== Copper chaperone PCu(A)C (PSPTO_2609) in Pseudomonas syringae ==

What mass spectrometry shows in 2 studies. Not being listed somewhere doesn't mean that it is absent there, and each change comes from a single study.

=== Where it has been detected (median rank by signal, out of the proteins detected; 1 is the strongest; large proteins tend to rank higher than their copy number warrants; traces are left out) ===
leaf (Arabidopsis thaliana with Pseudomonas syringae)	#3100 of 5400 (1 study)

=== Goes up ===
evolved strains after long-term serial passaging vs ancestral strain — Pseudomonas syringae pv. tomato DC3000 cells grown in KB medium — 2.4x (n=3)
fleQ deletion vs wild type — Pseudomonas syringae pv. tomato DC3000 cells grown in KB medium — 1.5x (n=4)